== PA14_36270 Putative 3-hydroxyisobutyrate dehydrogenase, Pseudomonas aeruginosa [A0A0H2Z9N2] ==

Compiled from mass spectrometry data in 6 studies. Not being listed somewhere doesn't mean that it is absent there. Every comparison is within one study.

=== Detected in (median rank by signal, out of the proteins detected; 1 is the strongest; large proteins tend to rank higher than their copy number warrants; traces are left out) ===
• pellicle biofilm | no. 980 of 1800 (1 study)
• cultured cells | no. 1500 of 2700 (5 studies, 880 to 1600)

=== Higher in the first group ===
• 3 h vs 1 h of growth, in Pseudomonas aeruginosa PA14 liquid cultures: 1.5-fold (n=4)